# clpB, Chaperone protein ClpB, Bordetella pertussis

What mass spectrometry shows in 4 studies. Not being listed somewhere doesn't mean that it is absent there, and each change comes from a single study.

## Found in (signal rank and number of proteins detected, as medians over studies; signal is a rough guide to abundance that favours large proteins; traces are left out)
- cultured cells — no. 22 of 1500 (4 studies, 8 to 160)

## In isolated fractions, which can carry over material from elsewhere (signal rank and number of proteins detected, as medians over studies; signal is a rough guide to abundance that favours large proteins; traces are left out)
- cultured cells, culture medium — no. 82 of 710 (1 study)

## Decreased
- Bordetella pertussis Tohama I cultured in Steiner-Scholte medium | hfq deletion vs wild type, both in iron-replete medium | 1.8x (n=4)
- Bordetella pertussis Tohama I cultured in Steiner-Scholte medium | hfq deletion vs wild type, both in iron-depleted medium | 1.6x (n=4)
- Bordetella pertussis Tohama I bacterial cells grown in Stainer-Scholte medium | JN1 rplN 5'-UTR mutant vs wild type | 2.1x (n=3)
- TCA-precipitated culture supernatant of Bordetella pertussis Tohama I grown in Stainer-Scholte medium | JN1 rplN 5'-UTR mutant vs wild type | 1.5x (n=3)